Ssr3 Translocon-associated protein subunit gamma in Rattus norvegicus

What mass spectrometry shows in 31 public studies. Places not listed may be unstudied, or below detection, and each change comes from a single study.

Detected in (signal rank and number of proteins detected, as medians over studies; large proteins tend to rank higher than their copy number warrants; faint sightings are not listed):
  liver microtissues | rank 240 of 880 (1 study)
  primary hepatocytes | rank 550 of 2200 (1 study)
  INS-1E cells | rank 1000 of 6300 (2 studies, 590 to 1500)
  liver | rank 1000 of 2600 (6 studies, 830 to 1300)
  cardiomyocytes | rank 1100 of 2700 (2 studies, 940 to 1200)
  INS-1 832/13 cells | rank 1200 of 3200 (1 study)
  biotube graft | rank 910 of 1600 (1 study)
  kidney | rank 2300 of 7600 (2 studies, 2200 to 2400)
  cardiomyocyte-neuron co-culture | rank 1400 of 2500 (1 study)
  R28 cells | rank 1900 of 4200 (1 study)
  RCS cells | rank 1700 of 3400 (1 study)
  INS-1 cells | rank 2200 of 5000 (1 study)
  right atrium | rank 2500 of 5700 (1 study)
  cortical neurons | rank 2400 of 4700 (1 study)
  left atrium | rank 2600 of 5600 (1 study)
  oligodendrocyte precursor cells | rank 2200 of 3400 (1 study)
  left ventricle | rank 2900 of 5400 (1 study)
  right ventricle | rank 3200 of 5300 (1 study)
  heart | rank 4100 of 6400 (3 studies, 1900 to 4200)
  neurointermediate lobe of pituitary | rank 4500 of 7400 (2 studies, 3700 to 5400)

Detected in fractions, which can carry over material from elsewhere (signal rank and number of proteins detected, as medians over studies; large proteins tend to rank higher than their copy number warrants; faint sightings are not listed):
  INS-1E cells, membranes | rank 200 of 9300 (1 study)
  INS-1E cells, nucleus | rank 770 of 9300 (1 study)

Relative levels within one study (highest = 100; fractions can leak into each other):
  fractions of INS-1E cells: membranes 100, nucleus 36, whole 30

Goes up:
  angiotumoroid (tumor cells plus microvascular fragments) vs tumor cell spheroid [angiotumoroids of primary rat breast tumor cells co-cultured with adipose-derived microvascular fragments in low-attachment culture vs spheroids of primary rat breast tumor cells grown in low-attachment culture]: 1.7-fold (n=4)
  bile acid diet (1% w/w, 10 days) vs control diet [colonic epithelial cells isolated from male Wistar Munich rats]: 1.4-fold (n=5)
  pregnancy (day 18 of gestation) vs non-pregnant [liver of adult female Wistar rats]: 1.6-fold (n=7)

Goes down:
  7-day myotubes vs undifferentiated myoblasts [membrane-enriched fraction of rat L6 myoblast cell line differentiated into myotubes]: 1.4-fold (n=3)

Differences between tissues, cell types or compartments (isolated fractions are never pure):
  brain vs liver [Rattus norvegicus]: quantified only in liver (n=3)
  membrane fraction vs total lysate [Rattus norvegicus INS-1E cells]: 2.7-fold higher (n=3)

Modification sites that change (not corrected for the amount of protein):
  S105 phosphorylation (Q08013): hyperosmotic stress vs untreated [differentiated rat L6 myotubes]: 5.7-fold higher (n=3)
  S11 phosphorylation (Q08013): thapsigargin vs untreated [differentiated rat L6 myotubes]: 2.9-fold higher (n=4)